## Bos taurus LOC783399 – Lipocln_cytosolic_FA-bd_dom domain-containing protein [G3MZU3]

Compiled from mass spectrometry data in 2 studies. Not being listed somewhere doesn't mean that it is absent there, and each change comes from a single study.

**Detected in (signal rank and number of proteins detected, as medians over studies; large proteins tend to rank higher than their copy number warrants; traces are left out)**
- milk (Bos mutus with Bos taurus): no. 150 of 410 (1 study)
- milk: no. 190 of 410 (1 study)
- submandibular gland: no. 640 of 3100 (1 study)